# Homo sapiens RIMS2 (Regulating synaptic membrane exocytosis protein 2) [Q9UQ26]

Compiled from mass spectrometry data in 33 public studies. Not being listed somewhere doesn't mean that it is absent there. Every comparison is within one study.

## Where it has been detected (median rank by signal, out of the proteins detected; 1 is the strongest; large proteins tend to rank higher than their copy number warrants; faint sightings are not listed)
* prefrontal cortex: #1700 of 8500 (1 study)
* NCI-H660 cells: #2100 of 9500 (1 study)
* perirhinal cortex: #2100 of 4900 (1 study)
* iPSC-derived cortical neurons: #2400 of 4600 (1 study)
* hippocampus: #2700 of 5300 (1 study)
* iPSC-derived neurons: #3400 of 8200 (2 studies, 2500 to 4300)
* white matter: #3300 of 6900 (1 study)
* Merkel cell carcinoma xenograft tumor (Homo sapiens with Mus musculus): #4300 of 11000 (1 study)
* TT cells: #4000 of 8100 (1 study)
* CA1 region of hippocampus: #3200 of 5300 (1 study)
* D283 Med cells: #4300 of 9600 (1 study)
* induced neurons: #4000 of 8000 (2 studies, 3600 to 4300)
* brain: #3600 of 6300 (1 study)
* iPSC-derived dopaminergic neurons: #4900 of 8800 (1 study)
* cerebral cortex: #4100 of 6100 (2 studies, 3500 to 4700)
* induced pluripotent stem cells: #5600 of 8000 (1 study)
* KCNR cells: #6000 of 8700 (1 study)

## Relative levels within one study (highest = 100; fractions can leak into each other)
* HCC1419 cells 100, HCC1143 cells 56, SUM149PT cells 42, HCC38 cells 41, down to MCF7 cells 24
* 380 cells 100, COG-LL-402h cells 95, ALL-PO cells 90, MN-60 cells 88, down to SEM cells 19
* TT cells 100, COR-L24 cells 37

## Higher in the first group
* embryoid body differentiation vs undifferentiated stem cells — embryoid bodies differentiated from human HS980 embryonic stem cells vs human HS980 embryonic stem cells — 1.3× (n=3)
* doxycycline-induced SPG7 E409Q vs uninduced (DMSO) — human HEK cells with inducible His-tagged SPG7 — 2.3× (n=5)
* Ngn2-induced neurons (18 days) vs hiPSCs — human hiPSC-derived Ngn2-induced neurons vs human hiPSCs — 11× (n=2)
* day 12 vs day 0 of neuronal differentiation — H9 human embryonic stem cells differentiating into induced neurons by NGN2 induction — 1.4× (n=2)
* day 7 of neuronal induction vs undifferentiated iPSCs — human iPSC-derived cells carrying doxycycline-inducible NGN2, cultured feeder-free — 2.8× (n=3)
* day 14 of neuronal induction vs undifferentiated iPSCs — human iPSC-derived cells carrying doxycycline-inducible NGN2, cultured feeder-free — 3.5× (n=3)
* day 3 of neuronal differentiation vs undifferentiated iPSCs — human KOLF2.1J iPSCs differentiated into neurons in culture — 3× (n=5)
* day 7 of neuronal differentiation vs undifferentiated iPSCs — human KOLF2.1J iPSCs differentiated into neurons in culture — 2.1× (n=5)
* day 10 of neuronal differentiation vs undifferentiated iPSCs — human KOLF2.1J iPSCs differentiated into neurons in culture — 3.5× (n=5)
* day 14 of neuronal differentiation vs undifferentiated iPSCs — human KOLF2.1J iPSCs differentiated into neurons in culture — 5× (n=5); this study has 2 more such comparisons
* erdafitinib-resistant vs parental — human JMSU1 bladder cancer cells — 2.5× (n=3)

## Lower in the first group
* embryoid body differentiation vs undifferentiated stem cells — embryoid bodies differentiated from human H9 embryonic stem cells vs human H9 embryonic stem cells — 1.7× (n=3)
* day 1 vs day 0 of neuronal differentiation — H9 human embryonic stem cells differentiating into induced neurons by NGN2 induction — 1.5× (n=2)
* day 2 vs day 0 of neuronal differentiation — H9 human embryonic stem cells differentiating into induced neurons by NGN2 induction — 3.3× (n=2)
* day 4 vs day 0 of neuronal differentiation — H9 human embryonic stem cells differentiating into induced neurons by NGN2 induction — 3× (n=2)
* day 6 vs day 0 of neuronal differentiation — H9 human embryonic stem cells differentiating into induced neurons by NGN2 induction — 1.5× (n=2)

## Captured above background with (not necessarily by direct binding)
* AFG3L2 E408Q-His pull-down vs cells without His-tagged bait — anti-His pull-downs from human HEK293T Flp-In T-REx cells after DSP cross-linking and digitonin lysis — 2.4× (n=4)

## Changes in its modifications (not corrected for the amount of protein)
* S1144 phosphorylation (Q9UQ26): insulin (10 nM, 15 min) vs unstimulated — human SH-SY5Y neuroblastoma cells, serum-starved for 4 h — 1.7× lower (n=5)
* S1205 phosphorylation (Q9UQ26): 10% serum (10 min) vs untreated — human BT-474 cells — 1.8× lower (n=4)
* S1212 phosphorylation (Q9UQ26): 30 min anti-IgM stimulation vs unstimulated, both with DMSO solvent — human BL-2 Burkitt lymphoma cells — 1.9× lower (n=2)
* S366 phosphorylation (Q9UQ26): 4 days vs 0 min of differentiation — human pluripotent stem cells differentiating into cerebral organoids — 1.5× lower (n=4)
* S400 phosphorylation (Q9UQ26): long-term estrogen-deprived (LTED) vs parental, both serum-starved and unstimulated — human MCF7 breast cancer cells — 9.7× higher (n=3)
* S400 phosphorylation (Q9UQ26): tamoxifen-resistant (TAMR) vs parental, both serum-starved and unstimulated — human MCF7 breast cancer cells — 5.3× higher (n=3)
* S400 phosphorylation (Q9UQ26): okadaic acid vs untreated — human retinal pigment epithelial cells — 1.3× lower (n=3)
* S400 phosphorylation (Q9UQ26): DYRK1B-SFB overexpression (doxycycline, 36 h) vs DYRK1B control line — human RPE1 epithelial cells — 1.9× lower (n=2)
* S463 phosphorylation (Q9UQ26): DYRK1A(WT)-SFB overexpression vs parental — human RPE-1 retinal pigment epithelial cells — 1.7× lower (n=4)
* S463 phosphorylation (Q9UQ26): kinase-dead DYRK1A(K188R)-SFB vs wild-type DYRK1A-SFB overexpression — human RPE-1 retinal pigment epithelial cells — 1.5× higher (n=4)
* S513 phosphorylation (Q9UQ26): 30 min anti-IgM stimulation vs unstimulated, both with DMSO solvent — human BL-2 Burkitt lymphoma cells — 2× lower (n=2)
* S513 phosphorylation (Q9UQ26): 10% serum (10 min) vs untreated — human BT-474 cells — 1.6× lower (n=4)
* S794 phosphorylation (Q9UQ26): 30 min anti-IgM stimulation vs unstimulated, both with DMSO solvent — human BL-2 Burkitt lymphoma cells — 1.3× higher (n=2)
* S794 phosphorylation (Q9UQ26): 10% serum (10 min) vs untreated — human BT-474 cells — 2.2× higher (n=4)
* S956 phosphorylation (Q9UQ26): 4 days vs 0 min of differentiation — human pluripotent stem cells differentiating into cerebral organoids — 1.8× lower (n=4)
* S956 phosphorylation (Q9UQ26): 8 days vs 0 min of differentiation — human pluripotent stem cells differentiating into cerebral organoids — 1.4× lower (n=4)
* T1147 phosphorylation (Q9UQ26): DYRK1A(WT)-SFB overexpression vs parental — human RPE-1 retinal pigment epithelial cells — 1.9× lower (n=4)